## Gallus gallus EIF3M – Eukaryotic translation initiation factor 3 subunit M

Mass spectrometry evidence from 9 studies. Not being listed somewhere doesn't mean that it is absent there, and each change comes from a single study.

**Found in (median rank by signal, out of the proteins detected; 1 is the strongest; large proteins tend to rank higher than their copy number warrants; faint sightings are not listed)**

  midbrain — no. 260 of 5800 (1 study)
  DF-1 cells — no. 350 of 2800 (1 study)
  DF-1 cells (Gallus gallus with Infectious bursal disease virus) — no. 400 of 2900 (1 study)
  egg tooth — no. 430 of 1400 (1 study)
  upper beak epithelium — no. 560 of 1500 (1 study)
  DT40 cells — no. 1200 of 5100 (2 studies, 330 to 2100)
  brain — no. 1500 of 6300 (1 study)
  skeletal muscle — no. 660 of 1000 (1 study)
  liver — no. 1600 of 5300 (1 study)
  bursa of Fabricius (Gallus gallus with Reticuloendotheliosis virus) — no. 2900 of 5600 (1 study)

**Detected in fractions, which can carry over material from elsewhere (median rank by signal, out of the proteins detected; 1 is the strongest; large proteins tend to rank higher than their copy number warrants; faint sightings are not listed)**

  DT40 cells, chromatin — no. 1300 of 5700 (1 study)